# Mus musculus Ino80d INO80 complex subunit D

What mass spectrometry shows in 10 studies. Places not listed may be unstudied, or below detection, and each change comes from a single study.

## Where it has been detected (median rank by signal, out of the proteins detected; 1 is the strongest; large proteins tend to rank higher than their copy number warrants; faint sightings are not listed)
cytotoxic T cells; #2900 of 6600 (1 study)
Th2 cells; #4900 of 7100 (1 study)
hepatoma cells; #5900 of 8600 (1 study)

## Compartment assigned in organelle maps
nuclear chromatin; E14TG2a cells
chromatin; E14TG2a cells

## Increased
anti-CD40 + IL-4 (40 h) vs naive [B cells purified from lymph nodes of adult C57BL/6 mice]: 3.4× (n=3)
anti-IgM + anti-CD40 + IL-4 (40 h) vs naive [B cells purified from lymph nodes of adult C57BL/6 mice]: 2.6× (n=3)
anti-IgM + IL-4 (40 h) vs naive [B cells purified from lymph nodes of adult C57BL/6 mice]: 2.3× (n=3)
CD3/CD28 activation for 24 h vs non-stimulated, empty vector [primary CD4+ T cells from mice transduced with an empty vector]: 1.8× (n=4)
CD3/CD28 activation for 48 h vs non-stimulated, empty vector [primary CD4+ T cells from mice transduced with an empty vector]: 1.9× (n=4)
wild-type C. rodentium-attached cells (6 dpi) vs uninfected [EpCAM+ colonic epithelial cells sorted from distal colon of C57BL/6 mice]: 1.6× (n=3)
CRM12 C. rodentium-attached cells (6 dpi) vs uninfected [EpCAM+ colonic epithelial cells sorted from distal colon of C57BL/6 mice]: 1.6× (n=3)

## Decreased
Myc knockout vs control [splenic follicular B cells from mice, sorted and activated in culture with anti-IgM and IL-4 for 24 h]: 2.1× (n=3)
activated vs naive [primary B cells from mouse lymph nodes]: quantified only in Naive (n=3)
IL-4 and IL-33 vs untreated [cultured primary mouse mast cells]: 2× (n=4)
IgE, IL-4 and IL-33 vs untreated [cultured primary mouse mast cells]: 2.8× (n=4)

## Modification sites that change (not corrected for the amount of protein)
S227 phosphorylation (Q66JY2): dexamethasone vs untreated, both insulin-stimulated [mouse 3T3-L1 adipocytes differentiated in culture]: 2× higher (n=4)
S227 phosphorylation (Q66JY2): HBSS starvation (1 h) vs fed DMEM, in ULK1-re-expressing cells [ULK1/ULK2 double knockout mouse embryonic fibroblasts]: 2.4× higher (n=5)